**Bacteroides thetaiotaomicron BT_2081 PCMD domain-containing protein [Q8A605]**

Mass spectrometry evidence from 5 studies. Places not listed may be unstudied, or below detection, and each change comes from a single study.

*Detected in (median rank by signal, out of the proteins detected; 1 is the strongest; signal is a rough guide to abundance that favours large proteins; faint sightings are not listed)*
- cultured cells (Bacteroides thetaiotaomicron with Agathobacter rectalis)  #820 of 2000 (1 study)
- cultured cells  #850 of 2000 (1 study)

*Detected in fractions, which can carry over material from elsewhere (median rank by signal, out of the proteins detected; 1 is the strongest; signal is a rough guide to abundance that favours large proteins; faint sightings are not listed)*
- cultured cells, outer membrane vesicles  #180 of 760 (1 study)
- cultured cells, membranes  #720 of 3200 (1 study)

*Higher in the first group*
- egg-white protein vs yeast protein as sole carbon source [Bacteroides thetaiotaomicron VPI-5482 cultures in minimal medium]: 4.5x (n=4)
- glucose-6-phosphate dehydrogenase (BT1221) deletion vs wild type [outer membrane vesicles from cultures of Bacteroides thetaiotaomicron VPI-5482]: 4.1x (n=5)
- BT1221 (G6PDH) deletion vs wild type [whole cells of Bacteroides thetaiotaomicron VPI-5482]: 2.5x (n=6)
- rokA (glucokinase) deletion vs wild type [whole cells of Bacteroides thetaiotaomicron VPI-5482]: 3x (n=5)
- rokA deletion in ppGpp0 background vs ppGpp0 alone [whole cells of Bacteroides thetaiotaomicron VPI-5482]: 1.7x (n=6)